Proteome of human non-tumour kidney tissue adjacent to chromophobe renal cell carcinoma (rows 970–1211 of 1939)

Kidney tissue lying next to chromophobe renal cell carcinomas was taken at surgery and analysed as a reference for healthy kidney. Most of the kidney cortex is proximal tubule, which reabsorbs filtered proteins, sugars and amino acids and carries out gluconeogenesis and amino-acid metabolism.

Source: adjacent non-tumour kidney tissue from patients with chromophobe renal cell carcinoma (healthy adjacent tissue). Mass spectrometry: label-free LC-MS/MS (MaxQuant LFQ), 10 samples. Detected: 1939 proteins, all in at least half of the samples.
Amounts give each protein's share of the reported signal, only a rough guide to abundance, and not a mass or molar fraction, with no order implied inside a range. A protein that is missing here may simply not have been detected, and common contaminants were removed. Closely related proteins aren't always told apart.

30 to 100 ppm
ACAD8 (Isobutyryl-CoA dehydrogenase, mitochondrial); ACE2 (Angiotensin-converting enzyme 2); AFM (Afamin); AGK (Acylglycerol kinase, mitochondrial); AHCYL2 (Adenosylhomocysteinase 3); AHSA1 (Activator of 90 kDa heat shock protein ATPase homolog 1); ALDOC (Fructose-bisphosphate aldolase C); AP2A1 (AP-2 complex subunit alpha-1); AP3B1 (AP-3 complex subunit beta-1).
APMAP (Adipocyte plasma membrane-associated protein); APOOL (MICOS complex subunit MIC27); ARMCX2 (Armadillo repeat-containing X-linked protein 2); ARPC1B (Actin-related protein 2/3 complex subunit 1B); ARPC3 (Actin-related protein 2/3 complex subunit 3); ASRGL1 (Isoaspartyl peptidase/L-asparaginase); ATL3 (Atlastin-3); ATP2A2 (Sarcoplasmic/endoplasmic reticulum calcium ATPase 2); BCAP31 (B-cell receptor-associated protein 31).
C7 (Complement component C7); C8orf82 (UPF0598 protein C8orf82); CACYBP (Calcyclin-binding protein); CARHSP1 (Calcium-regulated heat-stable protein 1); CBR4 (3-oxoacyl-[acyl-carrier-protein] reductase); CBX3 (Chromobox protein homolog 3); CCAR2 (Cell cycle and apoptosis regulator protein 2); CD2AP (CD2-associated protein); CD59 (CD59 glycoprotein).
CDH1 (Cadherin-1); CFD (Complement factor D); CFHR1 (Complement factor H-related protein 1); CHCHD4 (Mitochondrial intermembrane space import and assembly protein 40); CHMP4B (Charged multivesicular body protein 4b); CLTA (Clathrin light chain A); CLTB (Clathrin light chain B); CNN2 (Calponin-2); CNP (2',3'-cyclic-nucleotide 3'-phosphodiesterase).
COA6 (Cytochrome c oxidase assembly factor 6 homolog); COASY (Bifunctional coenzyme A synthase); COPA (Coatomer subunit alpha); COPB2 (Coatomer subunit beta'); COPG1 (Coatomer subunit gamma-1); COQ5 (2-methoxy-6-polyprenyl-1,4-benzoquinol methylase, mitochondrial); CORO1B (Coronin-1B); COX6A1 (Cytochrome c oxidase subunit 6A1, mitochondrial); CPPED1 (Serine/threonine-protein phosphatase CPPED1).
CPT1A (Carnitine O-palmitoyltransferase 1, liver isoform); CPVL (Probable serine carboxypeptidase CPVL); CRIP1 (Cysteine-rich protein 1); CSRP2 (Cysteine and glycine-rich protein 2); CTNNA2 (Catenin alpha-2); CYB5B (Cytochrome b5 type B); DARS1 (Aspartate--tRNA ligase, cytoplasmic); DARS2 (Aspartate--tRNA ligase, mitochondrial); DBNL (Drebrin-like protein).
DCTN1 (Dynactin subunit 1); DDB1 (DNA damage-binding protein 1); DDOST (Dolichyl-diphosphooligosaccharide--protein glycosyltransferase 48 kDa subunit); DHX9 (ATP-dependent RNA helicase A); DNAJA1 (DnaJ homolog subfamily A member 1); DNM1L (Dynamin-1-like protein); DNPEP (Aspartyl aminopeptidase); DPP3 (Dipeptidyl peptidase 3); DUT (Deoxyuridine 5'-triphosphate nucleotidohydrolase, mitochondrial).
DYNC1I2 (Cytoplasmic dynein 1 intermediate chain 2); EEA1 (Early endosome antigen 1); EFHD1 (EF-hand domain-containing protein D1); EIF4E (Eukaryotic translation initiation factor 4E); EIF4H (Eukaryotic translation initiation factor 4H); ENO2 (Gamma-enolase); EPB41L1 (Band 4.1-like protein 1); EPRS1 (Bifunctional glutamate/proline--tRNA ligase); ERLIN2 (Erlin-2).
EWSR1 (RNA-binding protein EWS); FAHD2A/FAHD2B (Oxaloacetate tautomerase FAHD2A, mitochondrial); FAM151A (Protein FAM151A); FERMT2 (Fermitin family homolog 2); FKBP3 (Peptidyl-prolyl cis-trans isomerase FKBP3); FN3K (Fructosamine-3-kinase); GALE (UDP-glucose 4-epimerase); GCSH (Glycine cleavage system H protein, mitochondrial); GLB1 (Beta-galactosidase).
GNAS (Guanine nucleotide-binding protein G(s) subunit alpha isoforms short); GPHN (Gephyrin); GPT (Alanine aminotransferase 1); GRPEL1 (GrpE protein homolog 1, mitochondrial); GSTM2 (Glutathione S-transferase Mu 2); GSTZ1 (Maleylacetoacetate isomerase); HLA-A (HLA class I histocompatibility antigen, A alpha chain); HLA-DRB1 (HLA class II histocompatibility antigen, DRB1 beta chain); HNRNPAB (Heterogeneous nuclear ribonucleoprotein A/B).
HNRNPDL (Heterogeneous nuclear ribonucleoprotein D-like); HNRNPUL2 (Heterogeneous nuclear ribonucleoprotein U-like protein 2); HP1BP3 (Heterochromatin protein 1-binding protein 3); HSD17B12 (Very-long-chain 3-oxoacyl-CoA reductase); HSPA2 (Heat shock-related 70 kDa protein 2); HSPB6 (Heat shock protein beta-6); IDH3B (Isocitrate dehydrogenase [NAD] subunit beta, mitochondrial); ILK (Scaffold protein ILK); ISOC1 (Isochorismatase domain-containing protein 1).
JUP (Junction plakoglobin); KCTD12 (BTB/POZ domain-containing protein KCTD12); LCP1 (Plastin-2); LHPP (Phospholysine phosphohistidine inorganic pyrophosphate phosphatase); LMAN2 (Vesicular integral-membrane protein VIP36); LMNB1 (Lamin-B1); LRBA (Lipopolysaccharide-responsive and beige-like anchor protein); LRRC47 (Leucine-rich repeat-containing protein 47); LYPLAL1 (Lysophospholipase-like protein 1).
MAPK1 (Mitogen-activated protein kinase 1); MAPRE1 (Microtubule-associated protein RP/EB family member 1); MAT2B (Methionine adenosyltransferase 2 subunit beta); MCEE (Methylmalonyl-CoA epimerase, mitochondrial); MLEC (Malectin); MPC2 (Mitochondrial pyruvate carrier 2); MPI (Mannose-6-phosphate isomerase); MT-CYB (Cytochrome b); MT-ND1 (NADH-ubiquinone oxidoreductase chain 1).
NACA (Nascent polypeptide-associated complex subunit alpha); NANS (N-acetylneuraminate-9-phosphate synthase); NAP1L4 (Nucleosome assembly protein 1-like 4); NAPSA (Napsin-A); NAXD (ATP-dependent (S)-NAD(P)H-hydrate dehydratase); NDUFB1 (NADH dehydrogenase [ubiquinone] 1 beta subcomplex subunit 1); NHERF2 (Na(+)/H(+) exchange regulatory cofactor NHE-RF2); NIPSNAP2 (Protein NipSnap homolog 2); NIT1 (Deaminated glutathione amidase).
NSFL1C (NSFL1 cofactor p47); NUDT21 (Cleavage and polyadenylation specificity factor subunit 5); NUDT5 (ADP-sugar pyrophosphatase); PA2G4 (Proliferation-associated protein 2G4); PABPC1 (Polyadenylate-binding protein 1); PAFAH1B1 (Platelet-activating factor acetylhydrolase IB subunit beta); PAICS (Bifunctional phosphoribosylaminoimidazole carboxylase/phosphoribosylaminoimidazole succinocarboxamide synthetase); PAK2 (Serine/threonine-protein kinase PAK 2); PARVA (Alpha-parvin).
PDHX (Pyruvate dehydrogenase protein X component, mitochondrial); PDLIM1 (PDZ and LIM domain protein 1); PGM2 (Phosphopentomutase); PLIN3 (Perilipin-3); PLPBP (Pyridoxal phosphate homeostasis protein); PLS1 (Plastin-1); PMPCB (Mitochondrial-processing peptidase subunit beta); PPIF (Peptidyl-prolyl cis-trans isomerase F, mitochondrial); PPM1A (Protein phosphatase 1A).
PPP2CB (Serine/threonine-protein phosphatase 2A catalytic subunit beta isoform); PRCP (Lysosomal Pro-X carboxypeptidase); PRDX4 (Peroxiredoxin-4); PRKDC (DNA-dependent protein kinase catalytic subunit); PRXL2A (Peroxiredoxin-like 2A); PSMA4 (Proteasome subunit alpha type-4); PSMB2 (Proteasome subunit beta type-2); PSMB3 (Proteasome subunit beta type-3); PSMB4 (Proteasome subunit beta type-4).
PSMC1 (26S proteasome regulatory subunit 4); PSMC2 (26S proteasome regulatory subunit 7); PSMC3 (26S proteasome regulatory subunit 6A); PSMC5 (26S proteasome regulatory subunit 8); PSMC6 (26S proteasome regulatory subunit 10B); PSMD1 (26S proteasome non-ATPase regulatory subunit 1); PSMD11 (26S proteasome non-ATPase regulatory subunit 11); PSMD13 (26S proteasome non-ATPase regulatory subunit 13); PSMD2 (26S proteasome non-ATPase regulatory subunit 2).
PTPA (Serine/threonine-protein phosphatase 2A activator); PURA (Transcriptional activator protein Pur-alpha); QARS1 (Glutamine--tRNA ligase); RAB2A (Ras-related protein Rab-2A); RAB6A/RAB6B (Ras-related protein Rab-6A); RALA/RALB (Ras-related protein Ral-A); RARS1 (Arginine--tRNA ligase, cytoplasmic); RBMX/RBMXL1 (RNA-binding motif protein, X chromosome); RDH11 (Retinol dehydrogenase 11).
REEP5 (Receptor expression-enhancing protein 5); RENBP (N-acylglucosamine 2-epimerase); RNASE2 (Non-secretory ribonuclease); RNASE6 (Ribonuclease K6); RNPEP (Aminopeptidase B); RPL10A (Large ribosomal subunit protein uL1); RPL23A (Large ribosomal subunit protein uL23); RPL5 (Large ribosomal subunit protein uL18); RPL7A (Large ribosomal subunit protein eL8).
RPL8 (Large ribosomal subunit protein uL2); RPN2 (Dolichyl-diphosphooligosaccharide--protein glycosyltransferase subunit 2); RPS10/RPS10P5 (Small ribosomal subunit protein eS10); RPS11 (Small ribosomal subunit protein uS17); RPS13 (Small ribosomal subunit protein uS15); RPS14 (Small ribosomal subunit protein uS11); RPS15A (Small ribosomal subunit protein uS8); RPS5 (Small ribosomal subunit protein uS7); RPS6 (Small ribosomal subunit protein eS6).
RPS9 (Small ribosomal subunit protein uS4); RRAS (Ras-related protein R-Ras); RSU1 (Ras suppressor protein 1); RTRAF (RNA transcription, translation and transport factor protein); RUVBL1 (RuvB-like 1); S100A10 (Protein S100-A10); S100A13 (Protein S100-A13); SAFB/SAFB2 (Scaffold attachment factor B1); SAR1A (Small COPII coat GTPase SAR1A).
SCCPDH (Saccharopine dehydrogenase-like oxidoreductase); SDC1 (Syndecan-1); SDHC (Succinate dehydrogenase cytochrome b560 subunit, mitochondrial); SDSL (Serine dehydratase-like); SEC13 (Protein SEC13 homolog); SEC31A (Protein transport protein Sec31A); SERPINA5 (Plasma serine protease inhibitor); SERPINF2 (Alpha-2-antiplasmin); SERPINH1 (Serpin H1).
SFXN3 (Sideroflexin-3); SKP1 (S-phase kinase-associated protein 1); SLC12A1 (Solute carrier family 12 member 1); SLC13A3 (Na(+)/dicarboxylate cotransporter 3); SLC36A2 (Proton-coupled amino acid transporter 2); SLC3A1 (Amino acid transporter heavy chain SLC3A1); SLIRP (SRA stem-loop-interacting RNA-binding protein, mitochondrial); SND1 (Staphylococcal nuclease domain-containing protein 1); SNX12 (Sorting nexin-12).
SOD3 (Extracellular superoxide dismutase [Cu-Zn]); SORBS2 (Sorbin and SH3 domain-containing protein 2); SRP14 (Signal recognition particle 14 kDa protein); SRP9 (Signal recognition particle 9 kDa protein); SRSF7 (Serine/arginine-rich splicing factor 7); STX7 (Syntaxin-7); STXBP2 (Syntaxin-binding protein 2); SUGCT (Succinyl-CoA:glutarate CoA-transferase); SULT1C2 (Sulfotransferase 1C2).
SUSD2 (Sushi domain-containing protein 2); TFG (Protein TFG); TMED10 (Transmembrane emp24 domain-containing protein 10); TMPO (Lamina-associated polypeptide 2, isoforms beta/gamma); TNXB (Tenascin-X); TOLLIP (Toll-interacting protein); TOMM70 (Mitochondrial import receptor subunit TOM70); TPT1 (Translationally-controlled tumor protein); TSFM (Elongation factor Ts, mitochondrial).
TSN (Translin); UBE2I (SUMO-conjugating enzyme UBC9); UGT2A3 (UDP-glucuronosyltransferase 2A3); UQCRH (Cytochrome b-c1 complex subunit 6, mitochondrial); USP14 (Ubiquitin carboxyl-terminal hydrolase 14); VAPB (Vesicle-associated membrane protein-associated protein B/C); VPS26A (Vacuolar protein sorting-associated protein 26A); YWHAH (14-3-3 protein eta).